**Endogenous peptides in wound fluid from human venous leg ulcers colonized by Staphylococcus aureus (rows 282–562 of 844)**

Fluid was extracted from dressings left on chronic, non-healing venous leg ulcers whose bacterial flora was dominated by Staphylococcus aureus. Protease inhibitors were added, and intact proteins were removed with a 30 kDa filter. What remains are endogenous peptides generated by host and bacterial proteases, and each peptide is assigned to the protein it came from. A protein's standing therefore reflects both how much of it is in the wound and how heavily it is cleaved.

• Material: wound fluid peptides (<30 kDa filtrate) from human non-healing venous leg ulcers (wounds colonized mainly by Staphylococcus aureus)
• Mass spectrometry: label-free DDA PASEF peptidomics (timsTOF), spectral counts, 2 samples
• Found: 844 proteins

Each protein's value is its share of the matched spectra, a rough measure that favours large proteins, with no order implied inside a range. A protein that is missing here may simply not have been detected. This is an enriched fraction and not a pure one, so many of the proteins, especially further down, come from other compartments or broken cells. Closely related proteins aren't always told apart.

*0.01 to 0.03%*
ACTA2/ACTG2/ACTC1/…: known location: cytoplasm and cytoskeleton; ACTC1: known location: cytoplasm and cytoskeleton; ACTN4: known location: nucleus and cytoplasm; ACTR2: known location: cytoplasm and cytoskeleton; ADD3: known location: cytoplasm and cytoskeleton; ADSS2: known location: cytoplasm and mitochondrion; AK2: known location: mitochondrion; AMBP: known location: secreted and endoplasmic reticulum; ANP32B: known location: nucleus and cytoplasm; ANP32E: known location: cytoplasm and nucleus; ANXA11: known location: cytoplasm and melanosome; APOM: known location: secreted; ARG1: known location: cytoplasm and cytoplasmic granule; ARHGAP1: known location: cytoplasm; ARHGAP45: known location: cytoplasm and cell projection; ARL6IP5: known location: endoplasmic reticulum and cell membrane; ARPC4: known location: cytoplasm and cytoskeleton; ASPRV1: known location: membrane; ATP2A3: known location: nucleus and endoplasmic reticulum; ATP5F1A: known location: mitochondrion and cell membrane; ATP5F1B: known location: mitochondrion; ATP6V0C: known location: cytoplasmic vesicle and clathrin-coated vesicle membrane; ATP6V1B2: known location: apical cell membrane and melanosome; C1QB: known location: secreted and cell surface; C1R: known location: secreted and cell surface; C6: known location: secreted and target cell membrane; C8A: known location: secreted and target cell membrane; C8B: known location: secreted and target cell membrane.
C8G: known location: secreted and target cell membrane; CALML5; CALR: known location: endoplasmic reticulum and cytoplasm; CAPN1: known location: cytoplasm and cell membrane; CAPZB: known location: cytoplasm and cytoskeleton; CCT2: known location: cytoplasm; CCT3: known location: cytoplasm; CCT4: known location: cytoplasm and melanosome; CDC42: known location: cell membrane and cytoplasm; CEACAM1: known location: cell membrane and lateral cell membrane; CHIT1: known location: secreted and lysosome; CHMP2A: known location: late endosome membrane and nucleus; CHMP4B: known location: cytoplasm and cytosol; CLIC1: known location: nucleus and cytoplasm; CLTA: known location: cytoplasmic vesicle membrane and membrane; CNDP2: known location: cytoplasm; COL12A1: known location: secreted and extracellular space; COL1A2: known location: secreted and extracellular space; COL3A1: known location: secreted and extracellular space; COL6A3: known location: secreted and extracellular space; COPA: known location: cytoplasm and Golgi; CORO1C: known location: cell membrane and cell projection; COTL1: known location: cytoplasm and cytoskeleton; CPNE3: known location: nucleus and cytoplasm; CRP: known location: secreted; CRYBG2; CTSC: known location: lysosome; CTSD: known location: lysosome and melanosome.
DCN: known location: secreted and extracellular space; DDX39B: known location: nucleus and cytoplasm; DIAPH1: known location: cell membrane and cell projection; DNAJC5: known location: cytoplasm and cytosol; DNM2: known location: cytoplasm and cytoskeleton; DSC1: known location: cell membrane and cell junction; DSP: known location: cell junction and desmosome; DYSF: known location: cell membrane and sarcolemma; EEF1G; EEF2: known location: cytoplasm and nucleus; EFHD2: known location: membrane raft; EIF4A1/EIF4A2: known location: cytoplasm and perinuclear region; ERP29: known location: endoplasmic reticulum and melanosome; F12: known location: secreted; FMNL1: known location: cytoplasm and cell membrane; FOLR3: known location: secreted; FRMD6-AS1; FYB1: known location: cytoplasm and nucleus; GDI1: known location: cytoplasm and Golgi; GMFG; GNAI2: known location: cytoplasm and cytoskeleton; GNB2: known location: cytoplasm and perinuclear region; GRB2: known location: nucleus and cytoplasm; GYPA: known location: cell membrane; GYS1; H1-10: known location: nucleus and chromosome; H2AC21: known location: nucleus and chromosome; H2AC7: known location: nucleus and chromosome.
H2BC13: known location: nucleus and chromosome; H2BC15: known location: nucleus and chromosome; H2BC17/H2BC18/H2BC9: known location: nucleus and chromosome; H3-7: known location: nucleus and chromosome; HADHA: known location: mitochondrion; HBD; HMGA1: known location: nucleus and chromosome; HNRNPA1: known location: nucleus and cytoplasm; HNRNPA3: known location: nucleus; HNRNPK: known location: cytoplasm and nucleus; HNRNPUL2: known location: nucleus; HP1BP3: known location: nucleus and chromosome; HPR: known location: secreted; HRNR: known location: cytoplasmic granule; HSP90AB1: known location: cytoplasm and melanosome; ICAM3: known location: membrane; IDH1: known location: cytoplasm and cytosol; IFITM2: known location: cell membrane and lysosome; IGHA1: known location: secreted and cell membrane; IGHG2/IGHG3: known location: secreted and cell membrane; IGHV4-39/IGHV4-30-4: known location: secreted and cell membrane; IGKV1-12/IGKV1D-12: known location: secreted and cell membrane; IGKV1-27/IGKV1D-33/IGKV1-33/…: known location: secreted and cell membrane; IGKV1-37/IGKV1D-37: known location: secreted and cell membrane; IGKV1-9: known location: secreted and cell membrane; IGKV1D-33/IGKV1-33: known location: secreted and cell membrane; IGKV2D-24/IGKV2-24: known location: secreted and cell membrane; IGKV3D-15/IGKV3-15: known location: secreted and cell membrane.
IGKV4-1: known location: secreted and cell membrane; IGLV3-25: known location: secreted and cell membrane; INPP5D: known location: cytoplasm and cell membrane; IST1: known location: cytoplasmic vesicle and cytoplasm; KPNB1: known location: cytoplasm and nucleus; KRT6C; KRTDAP: known location: secreted; LBR: known location: nucleus and endoplasmic reticulum; LDHB: known location: cytoplasm and mitochondrion; LITAF: known location: cytoplasm and nucleus; LMNB1: known location: nucleus; LRG1: known location: secreted; LRRFIP1: known location: nucleus and cytoplasm; MTHFD1: known location: cytoplasm; MYL12A; MYL12B; MYL6; NAPRT: known location: cytoplasm and cytosol; NCL: known location: nucleus and nucleolus; NHERF1: known location: cytoplasm and apical cell membrane; NIBAN1: known location: cytoplasm and membrane; NME2: known location: cytoplasm and cell projection; NPEPPS: known location: cytoplasm and cytosol; NSF: known location: cytoplasm; OSTF1: known location: cytoplasm; PADI2: known location: cytoplasm; PARK7: known location: cell membrane and cytoplasm; PDCD6IP: known location: cytoplasm and cytosol.
PDIA6: known location: endoplasmic reticulum and cell membrane; PGLYRP1: known location: secreted and cytoplasmic granule; PGM2: known location: cytoplasm and cytosol; PLBD1: known location: lysosome; PLEC: known location: cytoplasm and cytoskeleton; PLEK; PNP: known location: cytoplasm; PPIB: known location: virion and endoplasmic reticulum; PRKDC: known location: nucleus and nucleolus; PROS1: known location: secreted; PSMA2: known location: cytoplasm and nucleus; PSMB3: known location: cytoplasm and nucleus; PSMB4: known location: cytoplasm and nucleus; PSTPIP1: known location: cytoplasm and cell membrane; PTPN6: known location: cytoplasm and nucleus; PXN: known location: cytoplasm and cytoskeleton; PYCARD: known location: cytoplasm and inflammasome; RAB7A: known location: cytoplasmic vesicle and phagosome membrane; RAC1: known location: cell membrane and melanosome; RAP1B/RAP1A: known location: cell membrane and cytoplasm; RHOA: known location: cell membrane and cytoplasm; RPS19: known location: cytoplasm and nucleus; RPS25: known location: cytoplasm; RTN3: known location: endoplasmic reticulum and Golgi; S100A6: known location: nucleus and cytoplasm; SASH3; SDCBP: known location: cell junction and focal adhesion; SERPINA6: known location: secreted.
SERPINB1: known location: secreted and cytoplasm; SFPQ: known location: nucleus and cytoplasm; SH3BGRL3: known location: cytoplasm and cytosol; SIRPA: known location: membrane; SKAP2: known location: cytoplasm; SLK: known location: cytoplasm; SNRPB: known location: cytoplasm and cytosol; SPTBN1: known location: cytoplasm and cytoskeleton; SRGN: known location: cytoplasmic granule and cytolytic granule; SRP14: known location: cytoplasm; STK10: known location: cell membrane; SUMO3: known location: cytoplasm and nucleus; SYK: known location: cell membrane and cytoplasm; TBCA: known location: cytoplasm and cytoskeleton; TGFBI: known location: secreted and extracellular space; TMSB10: known location: cytoplasm and cytoskeleton; TNC: known location: secreted and extracellular space; TPI1: known location: cytoplasm; TUBB4B: known location: cytoplasm and cytoskeleton; TXN: known location: nucleus and cytoplasm; UBA1: known location: cytoplasm and mitochondrion; UGP2: known location: cytoplasm; VAMP2: known location: cytoplasmic vesicle and secretory vesicle; VPS35: known location: cytoplasm and membrane; WAS: known location: cytoplasm and cytoskeleton; XRCC5: known location: nucleus and nucleolus; XRCC6: known location: nucleus and chromosome; YWHAE: known location: nucleus and cytoplasm.
YWHAH.

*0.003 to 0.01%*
A2ML1: known location: secreted; ADH5: known location: cytoplasm; AGFG1: known location: nucleus and cytoplasmic vesicle; AGTRAP: known location: endoplasmic reticulum and Golgi; ALYREF: known location: nucleus and cytoplasm; AMPD3; ANXA4: known location: zymogen granule membrane; AP1B1: known location: Golgi and cytoplasmic vesicle; AP2M1: known location: cell membrane and membrane; APEX1: known location: nucleus and nucleolus; APMAP: known location: membrane; ARRB2: known location: cytoplasm and nucleus; ATP6V1A: known location: cytoplasm and cytosol; CAND1: known location: cytoplasm and nucleus.
CARS1: known location: cytoplasm; CCT6A: known location: cytoplasm; CCT7: known location: cytoplasm; CD5L: known location: secreted and cytoplasm; CHMP1B: known location: cytoplasm and cytosol; COL5A1: known location: secreted and extracellular space; CPN1: known location: secreted and extracellular space; CYB5R3: known location: endoplasmic reticulum and mitochondrion; DCD: known location: secreted and membrane; DNAJC13: known location: early endosome and early endosome membrane; DOCK2: known location: endomembrane system and cytoplasm; DPP3: known location: cytoplasm and cytosol; DPYSL2: known location: cytoplasm and cytosol; DYNC1H1: known location: cytoplasm and cytoskeleton.
EIF2S3/EIF2S3B: known location: cytoplasm and cytosol; EWSR1: known location: nucleus and cytoplasm; FCER1G: known location: cell membrane; FLII: known location: nucleus and cytoplasm; G3BP1: known location: cytoplasm and cytosol; GLIPR2: known location: Golgi; GNG5: known location: cell membrane; H2BC3: known location: nucleus and chromosome; HADHB: known location: mitochondrion and endoplasmic reticulum; HINT1: known location: cytoplasm and nucleus; HSPD1: known location: mitochondrion; IGHG4: known location: secreted and cell membrane; IGLV2-14: known location: secreted and cell membrane; IGLV3-10/IGLV3-1/IGLV3-25: known location: secreted and cell membrane.
IVL: known location: cytoplasm; KLKB1: known location: secreted; LGALS3: known location: cytoplasm and nucleus; LPCAT2: known location: endoplasmic reticulum and Golgi; MUC16: known location: cell membrane and secreted; NACA: known location: cytoplasm and nucleus; NONO: known location: nucleus and nucleolus; PA2G4: known location: cytoplasm and nucleus; PAFAH1B2: known location: cytoplasm; PCBP2: known location: nucleus and cytoplasm; PCMT1: known location: cytoplasm and cytosol; PEBP1: known location: cytoplasm; PGLS: known location: cytoplasm; PON1: known location: secreted and extracellular space.
PPP1R12A: known location: cytoplasm and cytoskeleton; PPP1R18: known location: cytoplasm and cytoskeleton; PRDX2: known location: cytoplasm; PRKCD: known location: cytoplasm and perinuclear region; PRKCSH: known location: endoplasmic reticulum; PROC: known location: secreted and Golgi; RAB10: known location: cytoplasmic vesicle membrane and Golgi; RAB11FIP1: known location: recycling endosome and cytoplasmic vesicle; RNPEP: known location: secreted; RPL29: known location: cytoplasm; RPL31: known location: cytoplasm; RPL6: known location: cytoplasm and cytosol; RPL7A: known location: cytoplasm; RPS13: known location: cytoplasm and nucleus.
RPS3A: known location: cytoplasm and nucleus; S100A11: known location: cytoplasm and nucleus; SAA4: known location: secreted; SARNP: known location: nucleus; SERPINB10: known location: nucleus and cytoplasm; SQOR: known location: mitochondrion; SRSF1: known location: cytoplasm and nucleus; STMN1: known location: cytoplasm and cytoskeleton; SULT1A1/SULT1A2: known location: cytoplasm; TMPO: known location: nucleus and cytoplasm; TPT1: known location: cytoplasm; TSN: known location: cytoplasm and nucleus; VAV1; VPS4B: known location: late endosome membrane.